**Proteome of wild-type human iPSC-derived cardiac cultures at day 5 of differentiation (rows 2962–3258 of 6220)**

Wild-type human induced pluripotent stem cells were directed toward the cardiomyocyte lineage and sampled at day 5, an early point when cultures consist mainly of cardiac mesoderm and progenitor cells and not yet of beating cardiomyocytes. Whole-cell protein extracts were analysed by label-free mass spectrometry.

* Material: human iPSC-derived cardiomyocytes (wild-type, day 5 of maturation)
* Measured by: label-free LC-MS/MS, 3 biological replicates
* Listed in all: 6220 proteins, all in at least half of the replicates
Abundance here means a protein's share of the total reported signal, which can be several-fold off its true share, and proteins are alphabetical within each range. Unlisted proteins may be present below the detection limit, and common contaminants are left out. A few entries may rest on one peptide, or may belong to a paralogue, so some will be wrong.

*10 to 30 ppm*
* ABCD3 – ATP-binding cassette sub-family D member 3 [A0A3B3ITW3]
* ACAA1 – 3-ketoacyl-CoA thiolase, peroxisomal [P09110]
* ACE2 – Angiotensin-converting enzyme [A0A7I2V3X6]
* ACOT2 – Acyl-coenzyme A thioesterase 2, mitochondrial [P49753]
* ACP2 – Lysosomal acid phosphatase [A0A5F9ZHR7]
* ACTR5 – Actin-related protein 5 [Q9H9F9]
* ADCY6 – Adenylate cyclase type 6 [O43306]
* AHCTF1 – Protein ELYS [Q8WYP5]
* AKT1 – RAC-alpha serine/threonine-protein kinase [P31749]
* ALKBH5 – RNA demethylase ALKBH5 [Q6P6C2]
* ANAPC4 – Anaphase-promoting complex subunit 4 [Q9UJX5]
* ANKRD49 – Ankyrin repeat domain-containing protein 49 [Q8WVL7]
* AP1M2 – AP-1 complex subunit mu-2 [Q9Y6Q5]
* ARHGAP35 – Rho GTPase-activating protein 35 [Q9NRY4]
* ARL6IP4 – ADP-ribosylation factor-like protein 6-interacting protein 4 [F8WCT1]
* ARPC1A – Actin-related protein 2/3 complex subunit 1A [Q92747]
* ASCC2 – Activating signal cointegrator 1 complex subunit 2 [Q9H1I8]
* ASNSD1 – Asparagine synthetase domain-containing protein 1 [U3KQK8]
* ATE1 – Arginyl-tRNA--protein transferase 1 [F5GXE4]
* ATP13A1 – Endoplasmic reticulum transmembrane helix translocase [Q9HD20]
* ATP1B1 – Sodium/potassium-transporting ATPase subunit beta-1 [P05026]
* BABAM1 – BRISC and BRCA1-A complex member 1 [J3KQS6]
* BAG5 – BAG family molecular chaperone regulator 5 [Q9UL15]
* BAIAP2 – Brain-specific angiogenesis inhibitor 1-associated protein 2 [I3L2M4]
* BCAR1 – Breast cancer anti-estrogen resistance protein 1 [P56945]
* BCL9 – B-cell CLL/lymphoma 9 protein [O00512]
* BEND3 – BEN domain-containing protein 3 [Q5T5X7]
* BIRC6 – Dual E2 ubiquitin-conjugating enzyme/E3 ubiquitin-protein ligase BIRC6 [Q9NR09]
* BMPER – BMP-binding endothelial regulator protein [A0A3B3ITY4]
* BPNT1 – 3'(2'),5'-bisphosphate nucleotidase 1 [O95861]
* BRD2 – Bromodomain-containing protein 2 [A0A0G2JHN8]
* BRD7 – Bromodomain-containing protein 7 [Q9NPI1]
* C19orf25 – UPF0449 protein C19orf25 [K7EK56]
* C1GALT1 – Glycoprotein-N-acetylgalactosamine 3-beta-galactosyltransferase 1 [Q9NS00]
* CAMK2B – Calcium/calmodulin-dependent protein kinase type II subunit beta [Q13554]
* CAPG – Macrophage-capping protein [P40121]
* CARS2 – Probable cysteine--tRNA ligase, mitochondrial [Q9HA77]
* CAST – Calpain inhibitor [A0A6Q8PFE5]
* CCDC12 – Coiled-coil domain-containing protein 12 [Q8WUD4]
* CCDC69 – Coiled-coil domain-containing protein 69 [H0YBY5]
* CCDC97 – Coiled-coil domain-containing protein 97 [Q96F63]
* CDA – Cytidine deaminase [P32320]
* CDH2 – Cadherin-2 [P19022]
* CDK11B – Cyclin-dependent kinase 11B [P21127]
* CHAF1B – Chromatin assembly factor 1 subunit B [Q13112]
* CHCHD6 – MICOS complex subunit MIC25 [J3QTA6]
* CHD1 – Chromodomain-helicase-DNA-binding protein 1 [O14646]
* CHD2 – Chromodomain-helicase-DNA-binding protein 2 [O14647]
* CHTF8 – Chromosome transmission fidelity protein 8 homolog [P0CG13]
* CHURC1-FNTB – Protein farnesyltransferase subunit beta [B4DL54]
* CILP – Cartilage intermediate layer protein 1 [O75339]
* CLPB – Mitochondrial disaggregase [Q9H078]
* CNOT7 – CCR4-NOT transcription complex subunit 7 [Q9UIV1]
* COG5 – Conserved oligomeric Golgi complex subunit 5 [Q9UP83]
* COL6A2 – Collagen alpha-2(VI) chain [P12110]
* COL6A6 – Collagen alpha-6(VI) chain [A6NMZ7]
* COMMD1 – COMM domain-containing protein 1 [Q8N668]
* COMMD8 – COMM domain-containing protein 8 [Q9NX08]
* COX7C – Cytochrome c oxidase subunit 7C, mitochondrial [P15954]
* CROCC – Rootletin [Q5TZA2]
* CTNNBL1 – Beta-catenin-like protein 1 [Q8WYA6]
* CTPS2 – CTP synthase 2 [Q9NRF8]
* CYP20A1 – Cytochrome P450 20A1 [Q6UW02]
* DCAKD – Dephospho-CoA kinase domain-containing protein [Q8WVC6]
* DDR1 – Epithelial discoidin domain-containing receptor 1 [A0A0G2JI85]
* DDX54 – ATP-dependent RNA helicase DDX54 [Q8TDD1]
* DGCR8 – Microprocessor complex subunit DGCR8 [Q8WYQ5]
* DHX40 – Probable ATP-dependent RNA helicase DHX40 [F5H625]
* DMAC2L – ATP synthase subunit s, mitochondrial [Q99766]
* DNA2 – DNA replication ATP-dependent helicase/nuclease DNA2 [P51530]
* DNASE2 – Deoxyribonuclease-2-alpha [O00115]
* DNMBP – Dynamin-binding protein [Q6XZF7]
* DPCD – Protein DPCD [Q9BVM2]
* DPH2 – 2-(3-amino-3-carboxypropyl)histidine synthase subunit 2 [Q9BQC3]
* DPH5 – Diphthine methyl ester synthase [Q9H2P9]
* ECD – Protein ecdysoneless homolog [O95905]
* EIF2AK4 – Non-specific serine/threonine protein kinase [H0YME5]
* EMD – Emerin [P50402]
* EPB41 – Protein 4.1 [A0A2R8Y7Y3]
* EPB41L5 – Band 4.1-like protein 5 [Q9HCM4]
* EPN1 – Epsin-1 [Q9Y6I3]
* ERI3 – ERI1 exoribonuclease 3 [A0A3B3ISV9]
* EXOC3 – Exocyst complex component 3 [O60645]
* EXOC6B – Exocyst complex component 6B [Q9Y2D4]
* FADD – FAS-associated death domain protein [Q13158]
* FAHD1 – Oxaloacetate tautomerase FAHD1, mitochondrial [Q6P587]
* FBLN1 – Fibulin-1 [B1AHL2]
* FBXO22 – F-box only protein 22 [Q8NEZ5]
* FKBP7 – Peptidyl-prolyl cis-trans isomerase FKBP7 [Q9Y680]
* FLAD1 – FAD synthase [Q8NFF5]
* FNDC3A – Fibronectin type-III domain-containing protein 3A [Q9Y2H6]
* FRMD8 – FERM domain-containing protein 8 [Q9BZ67]
* GALC – Galactocerebrosidase [P54803]
* GALNS – N-acetylgalactosamine-6-sulfatase [P34059]
* GALNT12 – Polypeptide N-acetylgalactosaminyltransferase 12 [Q8IXK2]
* GATD1 – Glutamine amidotransferase-like class 1 domain-containing protein 1 [Q8NB37]
* GGPS1 – Geranylgeranyl pyrophosphate synthase [O95749]
* GLUD2 – Glutamate dehydrogenase 2, mitochondrial [P49448]
* GOSR2 – Golgi SNAP receptor complex member 2 [I3L4Z6]
* GRIPAP1 – GRIP1-associated protein 1 [Q4V328]
* GSTCD – Glutathione S-transferase C-terminal domain-containing protein [D6R9W2]
* GSTM2 – Glutathione S-transferase Mu 2 [P28161]
* GSTT2B – Glutathione S-transferase theta-2B [P0CG30]
* GTF2B – Transcription initiation factor IIB [Q00403]
* GTF2E2 – Transcription initiation factor IIE subunit beta [P29084]
* GUF1 – Translation factor GUF1, mitochondrial [Q8N442]
* H1-3 – Histone H1.3 [P16402]
* H2BC20P – Putative histone H2B type 2-C [Q6DN03]
* HAGH – Hydroxyacylglutathione hydrolase, mitochondrial [H3BPQ4]
* HAUS1 – HAUS augmin-like complex subunit 1 [Q96CS2]
* HAX1 – HCLS1-associated protein X-1 [O00165]
* HDAC6 – Protein deacetylase HDAC6 [Q9UBN7]
* HEATR1 – HEAT repeat-containing protein 1 [Q9H583]
* HPRT1 – Hypoxanthine-guanine phosphoribosyltransferase [P00492]
* HSPB1 – Heat shock protein beta-1 [P04792]
* HTT – Huntingtin [A0A7P0TAC5]
* IDH3G – Isocitrate dehydrogenase [NAD] subunit gamma, mitochondrial [P51553]
* IFT22 – Intraflagellar transport protein 22 homolog [Q9H7X7]
* IFT27 – Intraflagellar transport protein 27 homolog [Q9BW83]
* IFT74 – Intraflagellar transport protein 74 homolog [Q96LB3]
* IFT81 – Intraflagellar transport protein 81 homolog [Q8WYA0]
* IKBIP – Inhibitor of nuclear factor kappa-B kinase-interacting protein [Q70UQ0]
* INPP4A – Inositol polyphosphate-4-phosphatase type I A [Q96PE3]
* INTS11 – Integrator complex subunit 11 [Q5TA45]
* INTS14 – Integrator complex subunit 14 [B4DJL6]
* IQGAP2 – Ras GTPase-activating-like protein IQGAP2 [Q13576]
* KCTD21 – BTB/POZ domain-containing protein KCTD21 [Q4G0X4]
* KCTD5 – BTB/POZ domain-containing protein KCTD5 [Q9NXV2]
* KIAA1958 – Uncharacterized protein KIAA1958 [Q8N8K9]
* KIF20A – Kinesin-like protein KIF20A [O95235]
* KIF2C – Kinesin-like protein KIF2C [Q99661]
* LDLR – Low-density lipoprotein receptor [J3KMZ9]
* LIMA1 – LIM domain and actin-binding protein 1 [Q9UHB6]
* LPP – Lipoma-preferred partner [A0A087WZF1]
* LSM14B – Protein LSM14 homolog B [Q9BX40]
* LSS – Lanosterol synthase [P48449]
* LZIC – Protein LZIC [Q8WZA0]
* MANBA – Beta-mannosidase [O00462]
* MAP2K4 – Dual specificity mitogen-activated protein kinase kinase 4 [P45985]
* MED1 – Mediator of RNA polymerase II transcription subunit 1 [Q15648]
* MED22 – Mediator complex subunit 22 [E7EN96]
* MED24 – Mediator complex subunit 24 [F5H5K2]
* MED28 – Mediator complex subunit 28 [H0YAA8]
* MEMO1 – Protein MEMO1 [Q9Y316]
* METTL16 – RNA N(6)-adenosine-methyltransferase METTL16 [Q86W50]
* MFN2 – Mitofusin-2 [O95140]
* MMP14 – Matrix metalloproteinase-14 [P50281]
* MPDZ – Multiple PDZ domain protein [O75970]
* MRPL10 – Large ribosomal subunit protein uL10m [Q7Z7H8]
* MRPL43 – 39S ribosomal protein L43, mitochondrial [H0Y6Y8]
* MRPS5 – Small ribosomal subunit protein uS5m [P82675]
* MRPS6 – Small ribosomal subunit protein bS6m [P82932]
* MTERF3 – Transcription termination factor 3, mitochondrial [E5RIK9]
* MTPAP – Poly(A) RNA polymerase, mitochondrial [Q9NVV4]
* NAA35 – N-alpha-acetyltransferase 35, NatC auxiliary subunit [Q5VZE5]
* NBN – Nibrin [O60934]
* NCOA5 – Nuclear receptor coactivator 5 [Q9HCD5]
* NDUFAF7 – Protein arginine methyltransferase NDUFAF7, mitochondrial [Q7L592]
* NECAP2 – Adaptin ear-binding coat-associated protein 2 [Q9NVZ3]
* NEK2 – Serine/threonine-protein kinase Nek2 [F6U4U2]
* NFXL1 – NF-X1-type zinc finger protein NFXL1 [Q6ZNB6]
* NMT1 – Glycylpeptide N-tetradecanoyltransferase [A0A7I2V539]
* NOC4L – Nucleolar complex protein 4 homolog [Q9BVI4]
* NSFL1C – NSFL1 cofactor p47 [Q9UNZ2]
* NSUN4 – 5-methylcytosine rRNA methyltransferase NSUN4 [M0R1K5]
* NT5DC2 – 5'-nucleotidase domain-containing protein 2 [Q9H857]
* NUDT2 – Bis(5'-nucleosyl)-tetraphosphatase [asymmetrical] [P50583]
* OGFOD3 – 2-oxoglutarate and iron-dependent oxygenase domain-containing protein 3 [Q6PK18]
* OPLAH – 5-oxoprolinase [O14841]
* OR1M1 – Olfactory receptor 1M1 [Q8NGA1]
* PANK2 – Pantothenate kinase 2, mitochondrial [Q9BZ23]
* PAXX – Protein PAXX [Q9BUH6]
* PCBD2 – Pterin-4-alpha-carbinolamine dehydratase 2 [Q9H0N5]
* PDGFRA – Platelet-derived growth factor receptor alpha [P16234]
* PET117 – Protein PET117 homolog, mitochondrial [Q6UWS5]
* PEX5 – Peroxisomal targeting signal 1 receptor [P50542]
* PIBF1 – Progesterone-induced-blocking factor 1 [Q8WXW3]
* PIK3R1 – Phosphatidylinositol 3-kinase regulatory subunit alpha [P27986]
* PLBD2 – Putative phospholipase B-like 2 [Q8NHP8]
* PLEKHA5 – Pleckstrin homology domain-containing family A member 5 [Q9HAU0]
* PLXNB2 – Plexin-B2 [O15031]
* PNKP – Bifunctional polynucleotide phosphatase/kinase [Q96T60]
* POLR3A – DNA-directed RNA polymerase III subunit RPC1 [O14802]
* POLR3B – DNA-directed RNA polymerase III subunit RPC2 [Q9NW08]
* POLR3E – DNA-directed RNA polymerase III subunit RPC5 [Q9NVU0]
* POP1 – Ribonucleases P/MRP protein subunit POP1 [Q99575]
* POP4 – Ribonuclease P protein subunit p29 [O95707]
* PPFIBP2 – Liprin-beta-2 [E9PP16]
* PPIF – Peptidyl-prolyl cis-trans isomerase F, mitochondrial [P30405]
* PPIL1 – Peptidyl-prolyl cis-trans isomerase-like 1 [Q9Y3C6]
* PPP1R10 – Serine/threonine-protein phosphatase 1 regulatory subunit 10 [Q96QC0]
* PPP2R5E – Serine/threonine-protein phosphatase 2A 56 kDa regulatory subunit epsilon isoform [Q16537]
* PPP3CB – Serine/threonine-protein phosphatase [Q5F2F8]
* PRKAB1 – 5'-AMP-activated protein kinase subunit beta-1 [Q9Y478]
* PRKD1 – Serine/threonine-protein kinase [F8WBA3]
* PRMT3 – Protein arginine N-methyltransferase 3 [O60678]
* PRMT6 – Protein arginine N-methyltransferase 6 [Q96LA8]
* PRORP – Mitochondrial ribonuclease P catalytic subunit [O15091]
* PRPF38B – Pre-mRNA-splicing factor 38B [Q5VTL8]
* PRPF4 – U4/U6 small nuclear ribonucleoprotein Prp4 [O43172]
* PRSS23 – Serine protease 23 [O95084]
* PSMD9 – 26S proteasome non-ATPase regulatory subunit 9 [F5H5V4]
* PSME4 – Proteasome activator complex subunit 4 [Q14997]
* QRSL1 – Glutamyl-tRNA(Gln) amidotransferase subunit A, mitochondrial [Q9H0R6]
* RAB13 – Ras-related protein Rab-13 [P51153]
* RAB34 – Ras-related protein Rab-34 [Q9BZG1]
* RABGAP1L – Rab GTPase-activating protein 1-like [Q5R372]
* RASA1 – Ras GTPase-activating protein 1 [P20936]
* RBM10 – RNA-binding protein 10 [P98175]
* RBM26 – RNA-binding protein 26 [Q5T8P6]
* RBM6 – RNA-binding protein 6 [P78332]
* RBMXL1 – RNA-binding motif protein, X-linked-like-1 [A0A1B0GUK8]
* RDH10 – Retinol dehydrogenase 10 [Q8IZV5]
* RELA – Transcription factor p65 [A0A087X0W8]
* RELCH – RAB11-binding protein RELCH [A0A2R8Y566]
* RFC3 – Replication factor C subunit 3 [P40938]
* RHOC – Rho-related GTP-binding protein RhoC [Q5JR08]
* RIC8A – Chaperone Ric-8A [Q9NPQ8]
* RILPL1 – RILP-like protein 1 [Q5EBL4]
* RIOK1 – Serine/threonine-protein kinase RIO1 [Q9BRS2]
* RMDN3 – Regulator of microtubule dynamics protein 3 [Q96TC7]
* RMI2 – RecQ-mediated genome instability protein 2 [Q96E14]
* RNASEH1 – Ribonuclease H1 [O60930]
* RNF123 – E3 ubiquitin-protein ligase RNF123 [Q5XPI4]
* RNF40 – E3 ubiquitin-protein ligase BRE1B [O75150]
* RNMT – mRNA cap guanine-N(7) methyltransferase [O43148]
* RPAP3 – RNA polymerase II-associated protein 3 [Q9H6T3]
* RPL32 – 60S ribosomal protein L32 [D3YTB1]
* RPS6KA1 – Ribosomal protein S6 kinase alpha-1 [Q15418]
* RPS6KB1 – Ribosomal protein S6 kinase beta-1 [P23443]
* RPS6KB2 – Ribosomal protein S6 kinase beta-2 [Q9UBS0]
* RPUSD2 – Pseudouridylate synthase RPUSD2 [Q8IZ73]
* RSRC1 – Serine/Arginine-related protein 53 [H7C5Q0]
* SAR1B – GTP-binding protein SAR1b [D6R9R5]
* SART1 – U4/U6.U5 tri-snRNP-associated protein 1 [O43290]
* SBNO1 – Protein strawberry notch homolog 1 [A3KN83]
* SCAMP4 – Secretory carrier-associated membrane protein 4 [Q969E2]
* SDF4 – 45 kDa calcium-binding protein [A0A5F9UP49]
* SERPINE2 – Glia-derived nexin [P07093]
* SIRT1 – NAD-dependent protein deacetylase sirtuin-1 [Q96EB6]
* SLC33A1 – Acetyl-coenzyme A transporter 1 [O00400]
* SLC44A1 – Choline transporter-like protein 1 [Q8WWI5]
* SLC44A2 – Choline transporter-like protein 2 [Q8IWA5]
* SLC4A1AP – Kanadaptin [Q9BWU0]
* SLC4A4 – Electrogenic sodium bicarbonate cotransporter 1 [Q9Y6R1]
* SLC4A7 – Sodium bicarbonate cotransporter 3 [Q9Y6M7]
* SMARCD2 – SWI/SNF-related matrix-associated actin-dependent regulator of chromatin subfamily D member 2 [Q92925]
* SMYD5 – Protein-lysine N-trimethyltransferase SMYD5 [Q6GMV2]
* SNX1 – Sorting nexin-1 [Q13596]
* SNX15 – Sorting nexin-15 [Q9NRS6]
* SORBS3 – Vinexin [O60504]
* SPAST – Spastin [A0A2R8Y4I8]
* SRGAP1 – SLIT-ROBO Rho GTPase activating protein 1, isoform CRA_a [G5EA48]
* STK26 – Serine/threonine-protein kinase 26 [Q8NBY1]
* STK4 – Serine/threonine-protein kinase 4 [Q13043]
* TAB1 – TGF-beta-activated kinase 1 and MAP3K7-binding protein 1 [Q15750]
* TACC2 – Transforming acidic coiled-coil-containing protein 2 [O95359]
* TAF9B – Transcription initiation factor TFIID subunit 9B [Q9HBM6]
* TANC1 – Protein TANC1 [Q9C0D5]
* TAX1BP3 – Tax1-binding protein 3 [O14907]
* TBCC – Tubulin-specific chaperone C [Q15814]
* TBK1 – Serine/threonine-protein kinase TBK1 [A0A7I2V4W4]
* TCF25 – Ribosome quality control complex subunit TCF25 [Q9BQ70]
* TDP1 – Tyrosyl-DNA phosphodiesterase 1 [Q9NUW8]
* TEX264 – Testis-expressed protein 264 [A0A087WTU3]
* TFAM – Transcription factor A, mitochondrial [Q00059]
* THOC3 – THO complex subunit 3 [Q96J01]
* TK1 – Thymidine kinase, cytosolic [P04183]
* TLK2 – Serine/threonine-protein kinase tousled-like 2 [Q86UE8]
* TMOD3 – Tropomodulin-3 [Q9NYL9]
* TPBG – Trophoblast glycoprotein [Q13641]
* TPPP3 – Tubulin polymerization-promoting protein family member 3 [Q9BW30]
* TRAF2 – TNF receptor-associated factor 2 [Q12933]
* TRMT10A – RNA (guanine-9-)-methyltransferase domain-containing protein 2 [D6R954]
* TSC22D2 – TSC22 domain family protein 2 [O75157]
* UBAC2 – Ubiquitin-associated domain-containing protein 2 [Q8NBM4]
* UBE2B – Ubiquitin-conjugating enzyme E2 B [P63146]
* UBR7 – Putative E3 ubiquitin-protein ligase UBR7 [Q8N806]
* UBXN4 – UBX domain-containing protein 4 [Q92575]
* USP15 – Ubiquitin carboxyl-terminal hydrolase 15 [Q9Y4E8]
* UTP18 – U3 small nucleolar RNA-associated protein 18 homolog [Q9Y5J1]
* VMP1 – Vacuole membrane protein 1 [Q96GC9]
* VPS11 – Vacuolar protein sorting-associated protein 11 homolog [Q9H270]
* VPS33A – Vacuolar protein sorting-associated protein 33A [Q96AX1]
* VPS53 – Vacuolar protein sorting-associated protein 53 homolog [Q5VIR6]
* VPS54 – Vacuolar protein sorting-associated protein 54 [Q9P1Q0]
* WARS2 – Tryptophan--tRNA ligase, mitochondrial [Q9UGM6]
* WASHC5 – WASH complex subunit 5 [Q12768]
* WDR48 – WD repeat-containing protein 48 [Q8TAF3]
* WRNIP1 – ATPase WRNIP1 [Q96S55]
* WTAP – Pre-mRNA-splicing regulator WTAP [Q15007]
* YLPM1 – YLP motif-containing protein 1 [P49750]
* YTHDC1 – YTH domain-containing protein 1 [J3QR07]
* ZCCHC3 – Zinc finger CCHC domain-containing protein 3 [Q9NUD5]
* ZMYM2 – Zinc finger MYM-type protein 2 [Q9UBW7]
* ZNF207 – BUB3-interacting and GLEBS motif-containing protein ZNF207 [O43670]
* ZNF629 – Zinc finger protein 629 [Q9UEG4]